Title: ATP2B3 (Calcium-transporting ATPase) in Macaca mulatta

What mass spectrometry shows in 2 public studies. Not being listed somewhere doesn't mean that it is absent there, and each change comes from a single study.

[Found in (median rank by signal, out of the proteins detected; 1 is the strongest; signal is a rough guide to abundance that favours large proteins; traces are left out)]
  supramarginal gyrus  #670 of 6200 (1 study)
  hippocampus  #750 of 5800 (1 study)
  superior temporal gyrus  #800 of 6000 (1 study)
  entorhinal cortex  #640 of 1300 (1 study)
  primary visual cortex  #640 of 1200 (1 study)
  dorsolateral prefrontal cortex  #710 of 1100 (1 study)
  adrenal gland  #3300 of 7100 (1 study)